Glycine max GLYMA_18G157300 – 40S ribosomal protein S8

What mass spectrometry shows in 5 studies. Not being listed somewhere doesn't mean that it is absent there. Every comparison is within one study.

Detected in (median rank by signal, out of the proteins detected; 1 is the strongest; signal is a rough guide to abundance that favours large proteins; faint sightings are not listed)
- leaf [no. 640 of 4000 (2 studies, 590 to 690)]
- radicle [no. 900 of 3100 (1 study)]
- root [no. 1200 of 5500 (1 study)]
- tofu [no. 720 of 1300 (1 study)]